eif3f (Eukaryotic translation initiation factor 3 subunit F) in Danio rerio

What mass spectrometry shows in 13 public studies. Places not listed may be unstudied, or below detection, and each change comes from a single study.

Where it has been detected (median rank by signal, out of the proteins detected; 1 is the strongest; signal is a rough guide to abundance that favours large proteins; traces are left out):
* PAC2 cells | #550 of 6400 (1 study)
* liver | #810 of 5200 (1 study)
* embryo | #910 of 4600 (2 studies, 560 to 1300)
* larva | #860 of 3700 (2 studies, 780 to 930)
* endothelial cells | #720 of 2000 (1 study)
* larval trunk | #1400 of 5700 (1 study)
* atrium | #1300 of 5300 (1 study)
* gastrointestinal tract | #810 of 1700 (1 study)
* eye | #1100 of 2700 (1 study)
* ventricle | #1600 of 5000 (1 study)
* sperm | #1900 of 4700 (1 study)

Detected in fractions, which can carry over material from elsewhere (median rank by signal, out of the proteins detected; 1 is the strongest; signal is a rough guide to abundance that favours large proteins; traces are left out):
* lens, cortex | #350 of 1600 (1 study)
* lens, nucleus | #440 of 1500 (1 study)